Whole-cell proteome of Akkermansia muciniphila subsp. muciniphila isolate Akk0500a grown on mucin [1-368 of 1472]

Akkermansia muciniphila is an anaerobic gut bacterium with two membranes that lives on host mucin. The human isolate Akk0500a, of subspecies muciniphila, was grown anaerobically in medium containing porcine gastric mucin. Cells were harvested in early logarithmic and early stationary phase, digested whole, and the two phases are pooled here. This isolate raises the share of its lipid A carrying phosphoethanolamine, a modification linked to resistance to cationic antimicrobial peptides, as it enters stationary phase.

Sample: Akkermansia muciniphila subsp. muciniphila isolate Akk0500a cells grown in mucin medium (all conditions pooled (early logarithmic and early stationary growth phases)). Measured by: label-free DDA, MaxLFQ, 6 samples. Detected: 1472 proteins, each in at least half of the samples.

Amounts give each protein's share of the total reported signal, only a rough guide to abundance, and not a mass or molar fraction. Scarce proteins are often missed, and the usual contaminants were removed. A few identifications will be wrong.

| rank | gene | description | amount (%) |
| --- | --- | --- | --- |
| 1 | acpP | Acyl carrier protein | 4.1 |
| 2 | tuf | Elongation factor Tu | 3.8 |
| 3 | Amuc_1417 | Glyceraldehyde-3-phosphate dehydrogenase | 3.3 |
| 4 | rplL | Large ribosomal subunit protein bL12 | 1.4 |
| 5 | groEL | Chaperonin GroEL | 1.4 |
| 6 | Amuc_1896 | Histone family protein DNA-binding protein | 1.3 |
| 7 | pckG | Phosphoenolpyruvate carboxykinase | 1 |
| 8 | rplJ | Large ribosomal subunit protein uL10 | 1 |
| 9 | Amuc_2013 | O-acetylhomoserine/O-acetylserine sulfhydrylase | 1 |
| 10 | Amuc_1902 | NIF system FeS cluster assembly NifU N-terminal domain-containing protein | 0.93 |
| 11 | rplC | Large ribosomal subunit protein uL3 | 0.93 |
| 12 | rplO | Large ribosomal subunit protein uL15 | 0.79 |
| 13 | rpsM | Small ribosomal subunit protein uS13 | 0.76 |
| 14 | rplB | Large ribosomal subunit protein uL2 | 0.75 |
| 15 | rplI | Large ribosomal subunit protein bL9 | 0.73 |
| 16 | Amuc_0281 | Histone family protein DNA-binding protein | 0.71 |
| 17 | Amuc_0362 | Uncharacterized protein | 0.64 |
| 18 | fusA | Elongation factor G | 0.63 |
| 19 | Amuc_2014 | Cysteine synthase | 0.62 |
| 20 | nagB | Glucosamine-6-phosphate deaminase | 0.62 |
| 21 | rpsD | Small ribosomal subunit protein uS4 | 0.62 |
| 22 | rpsH | Small ribosomal subunit protein uS8 | 0.59 |
| 23 | rplM | Large ribosomal subunit protein uL13 | 0.58 |
| 24 | rpsE | Small ribosomal subunit protein uS5 | 0.58 |
| 25 | Amuc_0590 | ROK family protein | 0.56 |
| 26 | Amuc_0247 | 30S ribosomal protein S1 | 0.55 |
| 27 | rplS | Large ribosomal subunit protein bL19 | 0.53 |
| 28 | Amuc_0147 | Thioredoxin domain | 0.53 |
| 29 | pgk | Phosphoglycerate kinase | 0.53 |
| 30 | rpsS | Small ribosomal subunit protein uS19 | 0.52 |
| 31 | rplF | Large ribosomal subunit protein uL6 | 0.51 |
| 32 | rplY | Large ribosomal subunit protein bL25 | 0.51 |
| 33 | rplQ | Large ribosomal subunit protein bL17 | 0.5 |
| 34 | rpmB | Large ribosomal subunit protein bL28 | 0.47 |
| 35 | rplE | Large ribosomal subunit protein uL5 | 0.47 |
| 36 | Amuc_1098 | Type II and III secretion system protein | 0.47 |
| 37 | rpsK | Small ribosomal subunit protein uS11 | 0.46 |
| 38 | tsf | Elongation factor Ts | 0.46 |
| 39 | rpsJ | Small ribosomal subunit protein uS10 | 0.45 |
| 40 | rpmI | Large ribosomal subunit protein bL35 | 0.45 |
| 41 | rpsC | Small ribosomal subunit protein uS3 | 0.44 |
| 42 | mdh | Malate dehydrogenase | 0.44 |
| 43 | rplA | Large ribosomal subunit protein uL1 | 0.43 |
| 44 | Amuc_1974 | Pyruvate, phosphate dikinase | 0.42 |
| 45 | Amuc_0866 | Mucin-associated surface protein (MASP) | 0.4 |
| 46 | rpsB | Small ribosomal subunit protein uS2 | 0.39 |
| 47 | rpoA | DNA-directed RNA polymerase subunit alpha | 0.39 |
| 48 | Amuc_0017 | Glycosyl hydrolase family 109 protein 1 | 0.39 |
| 49 | rpsL | Small ribosomal subunit protein uS12 | 0.38 |
| 50 | groES | Co-chaperonin GroES | 0.38 |
| 51 | rplR | Large ribosomal subunit protein uL18 | 0.38 |
| 52 | rplV | Large ribosomal subunit protein uL22 | 0.38 |
| 53 | rpsG | Small ribosomal subunit protein uS7 | 0.37 |
| 54 | Amuc_0200 | Methylmalonyl-CoA epimerase | 0.37 |
| 55 | dnaK | Chaperone protein DnaK | 0.37 |
| 56 | Amuc_0721 | Fructose-bisphosphate aldolase | 0.36 |
| 57 | Amuc_1922 | Putative ferredoxin | 0.36 |
| 58 | Amuc_1430 | 50S ribosomal protein L31 | 0.36 |
| 59 | rpsI | Small ribosomal subunit protein uS9 | 0.34 |
| 60 | sucC | Succinate--CoA ligase [ADP-forming] subunit beta | 0.32 |
| 61 | frr | Ribosome-recycling factor | 0.32 |
| 62 | Amuc_1903 | GGGtGRT protein | 0.32 |
| 63 | Amuc_0394 | Prepilin-type N-terminal cleavage/methylation domain-containing protein | 0.32 |
| 64 | rpmC | Large ribosomal subunit protein uL29 | 0.32 |
| 65 | Amuc_1983 | methylmalonyl-CoA mutase | 0.31 |
| 66 | Amuc_1984 | methylmalonyl-CoA mutase | 0.31 |
| 67 | Amuc_0985 | succinate dehydrogenase | 0.31 |
| 68 | purH | Bifunctional purine biosynthesis protein PurH | 0.3 |
| 69 | rpsQ | Small ribosomal subunit protein uS17 | 0.3 |
| 70 | rplK | Large ribosomal subunit protein uL11 | 0.3 |
| 71 | Amuc_1190 | enoyl-[acyl-carrier-protein] reductase | 0.29 |
| 72 | rplX | Large ribosomal subunit protein uL24 | 0.29 |
| 73 | rpsU | Small ribosomal subunit protein bS21 | 0.28 |
| 74 | purC | Phosphoribosylaminoimidazole-succinocarboxamide synthase | 0.28 |
| 75 | Amuc_0127 | Transposase IS3/IS911 family protein | 0.28 |
| 76 | Amuc_0235 | Alpha-glucan phosphorylase | 0.28 |
| 77 | rpsO | Small ribosomal subunit protein uS15 | 0.28 |
| 78 | rpsN | Small ribosomal subunit protein uS14 | 0.28 |
| 79 | argG | Argininosuccinate synthase | 0.28 |
| 80 | Amuc_1321 | Alkyl hydroperoxide reductase/ Thiol specific antioxidant/ Mal allergen | 0.28 |
| 81 | Amuc_1301 | cysteine synthase | 0.28 |
| 82 | Amuc_1592 | Superoxide dismutase | 0.27 |
| 83 | Amuc_0548 | MotA/TolQ/ExbB proton channel | 0.27 |
| 84 | rplN | Large ribosomal subunit protein uL14 | 0.27 |
| 85 | ilvC | Ketol-acid reductoisomerase (NADP(+)) | 0.26 |
| 86 | Amuc_0948 | N-acetylglucosamine-6-phosphate deacetylase | 0.26 |
| 87 | rplD | Large ribosomal subunit protein uL4 | 0.26 |
| 88 | Amuc_0999 | Ribosome hibernation promoting factor | 0.26 |
| 89 | tig | Trigger factor | 0.25 |
| 90 | Amuc_1588 | YlbF family regulator | 0.25 |
| 91 | Amuc_1656 | Uncharacterized protein | 0.25 |
| 92 | Amuc_0405 | Outer membrane chaperone Skp (OmpH) | 0.25 |
| 93 | glyA | Serine hydroxymethyltransferase | 0.24 |
| 94 | rpsP | Small ribosomal subunit protein bS16 | 0.24 |
| 95 | Amuc_0799 | Pyruvate flavodoxin/ferredoxin oxidoreductase domain protein | 0.24 |
| 96 | Amuc_0096 | Transcriptional regulator, TraR/DksA family | 0.24 |
| 97 | Amuc_0984 | 4Fe-4S ferredoxin iron-sulfur binding domain protein | 0.23 |
| 98 | tpiA | Triosephosphate isomerase | 0.22 |
| 99 | Amuc_2051 | Glutamate dehydrogenase | 0.22 |
| 100 | pnp | Polyribonucleotide nucleotidyltransferase | 0.22 |
| 101 | Amuc_0535 | Phosphoribosylformylglycinamidine synthase | 0.22 |
| 102 | guaB | Inosine-5'-monophosphate dehydrogenase | 0.22 |
| 103 | Amuc_0030 | Aminoglycoside phosphotransferase domain-containing protein | 0.21 |
| 104 | prs | Ribose-phosphate pyrophosphokinase | 0.21 |
| 105 | carB | Carbamoyl phosphate synthase large chain | 0.21 |
| 106 | rpoB | DNA-directed RNA polymerase subunit beta | 0.21 |
| 107 | Amuc_0201 | Carboxyl transferase | 0.21 |
| 108 | Amuc_1454 | Polymer-forming cytoskeletal protein | 0.2 |
| 109 | Amuc_0576 | Peptidase M16 domain protein | 0.2 |
| 110 | Amuc_1327 | 3-oxoacyl-[acyl-carrier-protein] synthase 2 | 0.2 |
| 111 | Amuc_1317 | Polymer-forming cytoskeletal protein | 0.2 |
| 112 | Amuc_0029 | NAD-dependent epimerase/dehydratase | 0.2 |
| 113 | Amuc_0738 | GMP synthase (glutamine-hydrolyzing) | 0.2 |
| 114 | gpmI | 2,3-bisphosphoglycerate-independent phosphoglycerate mutase | 0.19 |
| 115 | Amuc_2136 | Beta-hexosaminidase Amuc_2136 | 0.19 |
| 116 | plsX | Phosphate acyltransferase | 0.19 |
| 117 | Amuc_0468 | Transcriptional regulator, DeoR family | 0.19 |
| 118 | cysN | Sulfate adenylyltransferase subunit 1 | 0.19 |
| 119 | Amuc_0031 | Nucleotidyl transferase domain-containing protein | 0.18 |
| 120 | kbl | 2-amino-3-ketobutyrate coenzyme A ligase | 0.18 |
| 121 | rpoC | DNA-directed RNA polymerase subunit beta' | 0.18 |
| 122 | Amuc_1294 | Sulfite reductase (NADPH) | 0.18 |
| 123 | cysD | Sulfate adenylyltransferase subunit 2 | 0.18 |
| 124 | Amuc_0581 | Meso-diaminopimelate D-dehydrogenase | 0.18 |
| 125 | Amuc_1642 | Enoyl-[acyl-carrier-protein] reductase | 0.18 |
| 126 | Amuc_1100 | Uncharacterized protein | 0.17 |
| 127 | lpxC | Multifunctional fusion protein | 0.17 |
| 128 | tdh | L-threonine 3-dehydrogenase | 0.17 |
| 129 | Amuc_0457 | Phosphoribosylformylglycinamidine cyclo-ligase | 0.17 |
| 130 | Amuc_0631 | assimilatory sulfite reductase (NADPH) | 0.17 |
| 131 | Amuc_1543 | Formate acetyltransferase | 0.17 |
| 132 | sucD | Succinate--CoA ligase | 0.16 |
| 133 | Amuc_0094 | Small ribosomal subunit protein bS18 | 0.16 |
| 134 | Amuc_1577 | DNA-directed RNA polymerase, omega subunit | 0.16 |
| 135 | Amuc_1970 | Vitamin B12-dependent ribonucleotide reductase | 0.16 |
| 136 | rplP | Large ribosomal subunit protein uL16 | 0.16 |
| 137 | Amuc_0904 | Aconitate hydratase | 0.16 |
| 138 | rplW | Large ribosomal subunit protein uL23 | 0.16 |
| 139 | Amuc_0372 | Glutamate decarboxylase | 0.16 |
| 140 | Amuc_1580 | nucleoside-diphosphate kinase | 0.15 |
| 141 | Amuc_1125 | UDP-glucose 4-epimerase | 0.15 |
| 142 | Amuc_1409 | Uncharacterized protein | 0.15 |
| 143 | fabH | Beta-ketoacyl-[acyl-carrier-protein] synthase III | 0.14 |
| 144 | Amuc_1229 | Uncharacterized protein | 0.14 |
| 145 | Amuc_1230 | Chromosome partition protein Smc | 0.14 |
| 146 | Amuc_2116 | Alcohol dehydrogenase zinc-binding domain protein | 0.14 |
| 147 | Amuc_1774 | glycine--tRNA ligase | 0.14 |
| 148 | rpsF | Small ribosomal subunit protein bS6 | 0.14 |
| 149 | Amuc_0790 | O-acetylhomoserine/O-acetylserine sulfhydrylase | 0.14 |
| 150 | Amuc_1500 | Polysaccharide deacetylase | 0.14 |
| 151 | nusG | Transcription termination/antitermination protein NusG | 0.14 |
| 152 | aspS | Aspartate--tRNA(Asp/Asn) ligase | 0.13 |
| 153 | Amuc_0867 | Peptidase M42 family protein | 0.13 |
| 154 | Amuc_0994 | 3-oxoacyl-[acyl-carrier-protein] reductase | 0.13 |
| 155 | Amuc_0946 | DJ-1 family protein | 0.13 |
| 156 | fucI | L-fucose isomerase | 0.13 |
| 157 | Amuc_0487 | FeS assembly ATPase SufC | 0.13 |
| 158 | Amuc_1589 | Aminotransferase | 0.13 |
| 159 | gcvT | Aminomethyltransferase | 0.13 |
| 160 | Amuc_1584 | Type II secretion system protein | 0.12 |
| 161 | thiE | Thiamine-phosphate synthase | 0.12 |
| 162 | Amuc_1613 | NADH dehydrogenase (Ubiquinone) 24 kDa subunit | 0.12 |
| 163 | Amuc_0155 | Phosphoglucomutase/phosphomannomutase alpha/beta/alpha domain I | 0.12 |
| 164 | hisG | ATP phosphoribosyltransferase | 0.12 |
| 165 | Amuc_1297 | Putative substrate-binding protein of aliphatic sulfonate ABC transporter | 0.12 |
| 166 | adk | Adenylate kinase | 0.12 |
| 167 | Amuc_0809 | Acetolactate synthase small subunit | 0.12 |
| 168 | nusA | Transcription termination/antitermination protein NusA | 0.12 |
| 169 | Amuc_0703 | Alanine--glyoxylate transaminase | 0.12 |
| 170 | Amuc_2144 | Fumarate hydratase class I | 0.12 |
| 171 | secA | Protein translocase subunit SecA | 0.12 |
| 172 | Amuc_1101 | Cell division protein FtsA | 0.12 |
| 173 | atpD | ATP synthase subunit beta | 0.12 |
| 174 | Amuc_0206 | Succinate CoA transferase | 0.12 |
| 175 | Amuc_1246 | PA14 domain-containing protein | 0.11 |
| 176 | Amuc_1611 | Ferredoxin | 0.11 |
| 177 | rpmG | Large ribosomal subunit protein bL33 | 0.11 |
| 178 | lysS | Lysine--tRNA ligase | 0.11 |
| 179 | Amuc_2165 | PEP-CTERM protein-sorting domain-containing protein | 0.11 |
| 180 | Amuc_0816 | Beta sliding clamp | 0.11 |
| 181 | glnS | Glutamine--tRNA ligase | 0.11 |
| 182 | Amuc_0705 | D-3-phosphoglycerate dehydrogenase | 0.11 |
| 183 | Amuc_0533 | Uncharacterized protein | 0.11 |
| 184 | Amuc_1269 | Thioredoxin reductase | 0.11 |
| 185 | Amuc_1946 | Dihydrodipicolinate synthetase | 0.11 |
| 186 | Amuc_0543 | Tetratricopeptide repeat protein | 0.1 |
| 187 | fhs | Formate--tetrahydrofolate ligase | 0.1 |
| 188 | gcvH | Glycine cleavage system H protein | 0.1 |
| 189 | Amuc_0691 | Thioredoxin | 0.1 |
| 190 | nuoD | NADH-quinone oxidoreductase subunit D | 0.1 |
| 191 | rpmA | Large ribosomal subunit protein bL27 | 0.1 |
| 192 | clpB | Chaperone protein ClpB | 0.1 |
| 193 | pgi | Glucose-6-phosphate isomerase | 0.1 |
| 194 | Amuc_2034 | Methylmalonyl-CoA carboxytransferase | 0.1 |
| 195 | Amuc_2055 | Rubrerythrin diiron-binding domain-containing protein | 0.1 |
| 196 | Amuc_1705 | Endoribonuclease L-PSP | 0.1 |
| 197 | Amuc_0290 | Glycoside hydrolase family 2 sugar binding | 0.1 |
| 198 | Amuc_1781 | ATPase associated with various cellular activities AAA_3 | 0.1 |
| 199 | efp | Elongation factor P | 0.1 |
| 200 | Amuc_0148 | Saccharopine dehydrogenase | 0.099 |
| 201 | Amuc_1863 | Single-stranded DNA-binding protein | 0.099 |
| 202 | Amuc_1053 | Outer membrane protein assembly factor BamA | 0.099 |
| 203 | Amuc_0544 | Tetratricopeptide TPR_2 repeat protein | 0.098 |
| 204 | rpmJ | Large ribosomal subunit protein bL36 | 0.098 |
| 205 | Amuc_1650 | Acetolactate synthase | 0.098 |
| 206 | Amuc_1272 | HEAT repeat domain-containing protein | 0.098 |
| 207 | Amuc_1102 | Uncharacterized protein | 0.097 |
| 208 | Amuc_2103 | Methionine--tRNA ligase | 0.097 |
| 209 | leuC | 3-isopropylmalate dehydratase large subunit | 0.097 |
| 210 | Amuc_1026 | Peptidyl-prolyl cis-trans isomerase | 0.096 |
| 211 | Amuc_1099 | Uncharacterized protein | 0.096 |
| 212 | Amuc_0745 | Prepilin-type N-terminal cleavage/methylation domain-containing protein | 0.096 |
| 213 | Amuc_1841 | Thioredoxin domain | 0.096 |
| 214 | Amuc_1507 | Malonyl CoA-acyl carrier protein transacylase | 0.096 |
| 215 | Amuc_0969 | Galactokinase | 0.096 |
| 216 | Amuc_0204 | Sodium ion-translocating decarboxylase, beta subunit | 0.096 |
| 217 | Amuc_0458 | Glutamine amidotransferase class-II | 0.095 |
| 218 | purL | Phosphoribosylformylglycinamidine synthase subunit PurL | 0.095 |
| 219 | floA | Flotillin-like protein FloA | 0.093 |
| 220 | Amuc_1829 | Class II aldolase/adducin family protein | 0.093 |
| 221 | pyrG | CTP synthase | 0.093 |
| 222 | proS | Proline--tRNA ligase | 0.093 |
| 223 | Amuc_0886 | Transketolase central region | 0.093 |
| 224 | Amuc_1612 | NADH dehydrogenase (Quinone) | 0.092 |
| 225 | trpD | Anthranilate phosphoribosyltransferase | 0.092 |
| 226 | ilvE | Branched-chain-amino-acid aminotransferase | 0.092 |
| 227 | Amuc_1741 | UTP--glucose-1-phosphate uridylyltransferase | 0.091 |
| 228 | rplU | Large ribosomal subunit protein bL21 | 0.091 |
| 229 | gatA | Glutamyl-tRNA(Gln) amidotransferase subunit A | 0.09 |
| 230 | Amuc_0174 | Uncharacterized protein | 0.09 |
| 231 | asd | Aspartate-semialdehyde dehydrogenase | 0.09 |
| 232 | Amuc_0531 | GreA/GreB family elongation factor | 0.09 |
| 233 | Amuc_0452 | RNA helicase | 0.09 |
| 234 | thrS | Threonine--tRNA ligase | 0.089 |
| 235 | Amuc_1213 | Uncharacterized protein | 0.089 |
| 236 | Amuc_1080 | RNA methyltransferase, TrmH family, group 3 | 0.089 |
| 237 | Amuc_0210 | 6-phosphofructokinase | 0.089 |
| 238 | Amuc_1599 | Uncharacterized protein | 0.088 |
| 239 | Amuc_1603 | DUF3472 domain-containing protein | 0.088 |
| 240 | Amuc_1538 | OsmC family protein | 0.088 |
| 241 | Amuc_0392 | Coagulation factor 5/8 type domain protein | 0.087 |
| 242 | secD | Multifunctional fusion protein | 0.086 |
| 243 | Amuc_0694 | HlyD family efflux transporter periplasmic adaptor subunit | 0.086 |
| 244 | recA | Protein RecA | 0.086 |
| 245 | Amuc_0967 | RNP-1 like RNA-binding protein | 0.086 |
| 246 | Amuc_1282 | Peptidyl-prolyl cis-trans isomerase | 0.085 |
| 247 | Amuc_1995 | Tryptophanase | 0.085 |
| 248 | Amuc_1585 | Type II secretion system protein E | 0.085 |
| 249 | Amuc_0162 | DUF883 domain-containing protein | 0.084 |
| 250 | Amuc_0824 | beta-galactosidase | 0.084 |
| 251 | Amuc_2106 | Malate dehydrogenase (Oxaloacetate-decarboxylating) (NADP(+)) | 0.083 |
| 252 | Amuc_0730 | ATP-grasp domain-containing protein | 0.083 |
| 253 | Amuc_0970 | SSS sodium solute transporter superfamily | 0.083 |
| 254 | Amuc_0744 | Phospho-2-dehydro-3-deoxyheptonate aldolase | 0.083 |
| 255 | Amuc_0724 | Glucan endo-1,3-beta-D-glucosidase | 0.083 |
| 256 | Amuc_0530 | Transketolase | 0.082 |
| 257 | gcvP | Glycine dehydrogenase (decarboxylating) | 0.081 |
| 258 | serS | Serine--tRNA ligase | 0.081 |
| 259 | ilvD | Dihydroxy-acid dehydratase | 0.081 |
| 260 | rplT | Large ribosomal subunit protein bL20 | 0.081 |
| 261 | Amuc_0803 | Coagulation factor 5/8 type domain protein | 0.08 |
| 262 | argS | Arginine--tRNA ligase | 0.08 |
| 263 | rpsT | Small ribosomal subunit protein bS20 | 0.08 |
| 264 | purA | Adenylosuccinate synthetase | 0.079 |
| 265 | Amuc_1941 | Adenylosuccinate lyase | 0.079 |
| 266 | dapA | 4-hydroxy-tetrahydrodipicolinate synthase | 0.078 |
| 267 | mreB | Cell shape-determining protein MreB | 0.078 |
| 268 | Amuc_1704 | Uncharacterized protein | 0.078 |
| 269 | Amuc_1965 | Aspartokinase | 0.077 |
| 270 | infC | Translation initiation factor IF-3 | 0.077 |
| 271 | Amuc_2041 | Efflux transporter, RND family, MFP subunit | 0.077 |
| 272 | Amuc_0126 | Uncharacterized protein | 0.077 |
| 273 | folD | Bifunctional protein FolD | 0.077 |
| 274 | Amuc_2057 | Thioredoxin domain-containing protein | 0.077 |
| 275 | Amuc_1008 | Glycoside hydrolase family 31 | 0.076 |
| 276 | atpA | ATP synthase subunit alpha | 0.076 |
| 277 | argB | Acetylglutamate kinase | 0.076 |
| 278 | Amuc_0057 | UvrB/UvrC protein | 0.074 |
| 279 | Amuc_1120 | Glycosyl hydrolase | 0.074 |
| 280 | Amuc_0522 | UBA/THIF-type NAD/FAD binding protein | 0.073 |
| 281 | Amuc_1258 | Glutamine synthetase catalytic region | 0.073 |
| 282 | ribBA | Riboflavin biosynthesis protein RibBA | 0.073 |
| 283 | Amuc_0166 | Twitching motility protein | 0.073 |
| 284 | Amuc_1264 | Polyprenyl synthetase | 0.072 |
| 285 | Amuc_2152 | YD repeat protein | 0.072 |
| 286 | Amuc_1718 | 30S ribosomal protein S21 | 0.072 |
| 287 | Amuc_1091 | Cytochrome-c peroxidase | 0.072 |
| 288 | Amuc_0052 | Hyalurononglucosaminidase | 0.072 |
| 289 | Amuc_1196 | DUF302 domain-containing protein | 0.071 |
| 290 | pfkA | ATP-dependent 6-phosphofructokinase | 0.07 |
| 291 | ileS | Isoleucine--tRNA ligase | 0.07 |
| 292 | Amuc_1056 | Ancillary SecYEG translocon subunit/Cell division coordinator CpoB TPR domain-containing protein | 0.069 |
| 293 | Amuc_0026 | Glycosyl hydrolase family 98 putative carbohydrate-binding module domain-containing protein | 0.068 |
| 294 | leuS | Leucine--tRNA ligase | 0.068 |
| 295 | Amuc_0872 | Acetylornithine and succinylornithine aminotransferase | 0.068 |
| 296 | Amuc_0513 | Uncharacterized protein | 0.067 |
| 297 | nuoI | NADH-quinone oxidoreductase subunit I | 0.067 |
| 298 | Amuc_0625 | exo-alpha-sialidase | 0.067 |
| 299 | pheS | Phenylalanine--tRNA ligase alpha subunit | 0.066 |
| 300 | Amuc_0462 | Type II toxin-antitoxin system RelE/ParE family toxin | 0.066 |
| 301 | Amuc_1323 | AsmA-like C-terminal domain-containing protein | 0.066 |
| 302 | infB | Translation initiation factor IF-2 | 0.066 |
| 303 | yidC | Membrane protein insertase YidC | 0.065 |
| 304 | Amuc_0025 | Tetratricopeptide TPR_2 repeat protein | 0.065 |
| 305 | Amuc_0059 | ATPase AAA-2 domain protein | 0.065 |
| 306 | Amuc_0172 | Verru_Chthon cassette protein A | 0.065 |
| 307 | Amuc_0229 | HEAT repeat domain-containing protein | 0.065 |
| 308 | htpG | Chaperone protein HtpG | 0.064 |
| 309 | Amuc_1726 | UDP-glucuronate decarboxylase | 0.064 |
| 310 | Amuc_1769 | Non-specific serine/threonine protein kinase | 0.064 |
| 311 | Amuc_1714 | Histidinol dehydrogenase | 0.064 |
| 312 | bipA | Large ribosomal subunit assembly factor BipA | 0.064 |
| 313 | ahcY | Adenosylhomocysteinase | 0.064 |
| 314 | Amuc_1686 | Beta-galactosidase | 0.064 |
| 315 | pyrH | Uridylate kinase | 0.063 |
| 316 | map | Methionine aminopeptidase | 0.063 |
| 317 | Amuc_0525 | Cycloartenol synthase-like protein | 0.063 |
| 318 | dapB | 4-hydroxy-tetrahydrodipicolinate reductase | 0.063 |
| 319 | valS | Valine--tRNA ligase | 0.062 |
| 320 | Amuc_0868 | Beta-hexosaminidase Amuc_0868 | 0.062 |
| 321 | Amuc_0676 | 3-deoxy-8-phosphooctulonate synthase | 0.062 |
| 322 | Amuc_1443 | Tetratricopeptide repeat protein | 0.062 |
| 323 | Amuc_1770 | Transcriptional regulator, AsnC family | 0.062 |
| 324 | Amuc_0682 | OmpA/MotB domain protein | 0.062 |
| 325 | Amuc_0165 | Twitching motility protein | 0.061 |
| 326 | Amuc_2070 | Catalase | 0.061 |
| 327 | Amuc_0459 | RNA polymerase, sigma-24 subunit, ECF subfamily | 0.061 |
| 328 | Amuc_0435 | Uncharacterized protein | 0.061 |
| 329 | Amuc_1531 | Anthranilate synthase | 0.061 |
| 330 | Amuc_0612 | DNA polymerase III delta' subunit | 0.061 |
| 331 | Amuc_0670 | Trypsin-like protein serine protease typically periplasmic contain C-terminal PDZ domain-like protein | 0.06 |
| 332 | ispG | 4-hydroxy-3-methylbut-2-en-1-yl diphosphate synthase (flavodoxin) | 0.06 |
| 333 | thiC | Phosphomethylpyrimidine synthase | 0.06 |
| 334 | Amuc_1187 | Alpha-galactosidase | 0.06 |
| 335 | Amuc_1397 | Histidine--tRNA ligase | 0.059 |
| 336 | Amuc_1868 | Glycoside hydrolase family 57 | 0.059 |
| 337 | Amuc_1631 | Carboxyl-terminal protease | 0.059 |
| 338 | Amuc_1911 | Iron-containing alcohol dehydrogenase | 0.058 |
| 339 | Amuc_0451 | Sulfatase | 0.058 |
| 340 | Amuc_0342 | OsmC family protein | 0.058 |
| 341 | hisI | Phosphoribosyl-AMP cyclohydrolase | 0.058 |
| 342 | argC | N-acetyl-gamma-glutamyl-phosphate reductase | 0.058 |
| 343 | eno | Enolase | 0.058 |
| 344 | ffh | Signal recognition particle protein | 0.058 |
| 345 | Amuc_2038 | PUR-alpha/beta/gamma DNA/RNA-binding | 0.058 |
| 346 | Amuc_1025 | Disulfide bond chaperones of the HSP33 family-like protein | 0.057 |
| 347 | Amuc_0857 | Response regulator receiver protein | 0.057 |
| 348 | cysH | Adenosine 5'-phosphosulfate reductase | 0.057 |
| 349 | hisC | Histidinol-phosphate aminotransferase | 0.057 |
| 350 | Amuc_0865 | Rubrerythrin | 0.057 |
| 351 | Amuc_0709 | Probable transcriptional regulatory protein Amuc_0709 | 0.056 |
| 352 | Amuc_0627 | Peptidase M60 domain-containing protein | 0.056 |
| 353 | Amuc_0360 | Lipoprotein | 0.056 |
| 354 | Amuc_0121 | Sulfatase | 0.056 |
| 355 | Amuc_1467 | DOMON-like domain-containing protein | 0.056 |
| 356 | Amuc_0541 | Ribonuclease G | 0.056 |
| 357 | pheT | Phenylalanine--tRNA ligase beta subunit | 0.056 |
| 358 | Amuc_0097 | ROK family protein | 0.056 |
| 359 | Amuc_2107 | PDZ domain-containing protein | 0.056 |
| 360 | Amuc_2166 | Oxidoreductase domain protein | 0.055 |
| 361 | Amuc_1074 | Sulfatase | 0.055 |
| 362 | Amuc_0667 | 3-isopropylmalate dehydratase | 0.055 |
| 363 | leuA | 2-isopropylmalate synthase | 0.055 |
| 364 | Amuc_0547 | Biopolymer transporter ExbD | 0.055 |
| 365 | prfB | Peptide chain release factor 2 | 0.055 |
| 366 | Amuc_0523 | KpsF/GutQ family protein | 0.055 |
| 367 | sigA | RNA polymerase sigma factor SigA | 0.054 |
| 368 | Amuc_1569 | DUF5666 domain-containing protein | 0.054 |

Translation machinery dominates the top of the list: elongation factor Tu, elongation factor G and many ribosomal proteins, along with acyl carrier protein for fatty acid synthesis and glyceraldehyde-3-phosphate dehydrogenase. A mucin-associated surface protein and a family 109 glycosyl hydrolase also rank high, which fits growth on mucin. Proteins carry locus tags from the type strain's genome.